Title: Chlamydomonas reinhardtii CHLRE_02g102250v5, 40S ribosomal protein S3

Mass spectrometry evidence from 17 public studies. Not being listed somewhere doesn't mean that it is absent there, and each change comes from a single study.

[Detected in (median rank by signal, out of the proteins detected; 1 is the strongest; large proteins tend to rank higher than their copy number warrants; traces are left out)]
cultured cells; rank 100 of 2600 (13 studies, middle half 80 to 160)

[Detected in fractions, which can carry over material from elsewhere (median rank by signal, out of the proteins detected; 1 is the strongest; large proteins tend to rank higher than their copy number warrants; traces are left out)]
cultured cells, extracellular vesicles; rank 65 of 1400 (1 study)
cultured cells, membranes; rank 120 of 1800 (1 study)
cultured cells, thylakoids; rank 150 of 2200 (1 study)
cilia; rank 240 of 1100 (1 study)

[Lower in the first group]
Chlamydomonas reinhardtii CC-4349 cells grown photoautotrophically; very low CO2 (24 h) vs high CO2, in wild type: 1.7-fold (n=6)